## Human plasma proteins 23 hours after inhaled allergen challenge in allergic asthma versus before challenge

Adults with allergic asthma inhaled an allergen they were sensitised to until lung function fell. Plasma was sampled before the challenge and again 23 hours later. Some of these subjects go on to a late-phase response, a renewed airway narrowing with inflammation 4 to 8 hours after exposure. This comparison pools subjects with and without a strong late-phase response.

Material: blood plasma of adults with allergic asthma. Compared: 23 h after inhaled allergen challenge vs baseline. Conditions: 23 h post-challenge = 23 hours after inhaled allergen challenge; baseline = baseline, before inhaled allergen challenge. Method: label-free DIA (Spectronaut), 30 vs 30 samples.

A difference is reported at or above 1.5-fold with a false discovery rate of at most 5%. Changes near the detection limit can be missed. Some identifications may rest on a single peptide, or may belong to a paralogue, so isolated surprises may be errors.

Of 365 proteins tested, 5 were higher and 1 lower in “23 h post-challenge” than in “baseline”.

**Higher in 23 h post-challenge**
  SERPINA3 [P01011] [2.4-fold, q=2e-09]
  SERPINA1 [P01009] [1.6-fold, q=3e-10]
  SERPINA5 [P05154] [1.6-fold, q=0.0009]
  LCP1 [P13796] [1.6-fold, q=0.05]
  SERPINA7 [P05543] [1.5-fold, q=1e-06]

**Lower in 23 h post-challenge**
  IGHV1-8 [P0DP01] [1.6-fold, q=0.01]

The clearest rises are in serine protease inhibitors: alpha-1-antichymotrypsin, alpha-1-antitrypsin and plasma serine protease inhibitor. The first two are acute-phase proteins made by the liver during inflammation. Thyroxine-binding globulin, another serpin-family carrier, also rises, as does the leukocyte actin-bundling protein plastin-2, which may come from blood cells rather than from secretion.